== I79_020377 (60S ribosomal protein L29), Cricetulus griseus [G3I9W6] ==

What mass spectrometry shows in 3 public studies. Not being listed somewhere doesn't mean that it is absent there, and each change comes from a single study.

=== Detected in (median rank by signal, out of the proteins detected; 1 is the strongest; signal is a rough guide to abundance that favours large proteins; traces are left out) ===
- CHO-K1 cells: no. 110 of 2700 (2 studies, 77 to 140)
- CHO-K1GS cells: no. 210 of 4700 (1 study)

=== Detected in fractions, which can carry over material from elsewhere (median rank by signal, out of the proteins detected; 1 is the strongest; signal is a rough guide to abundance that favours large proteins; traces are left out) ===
- CHO cells, subcellular fractions pooled: no. 120 of 4600 (1 study)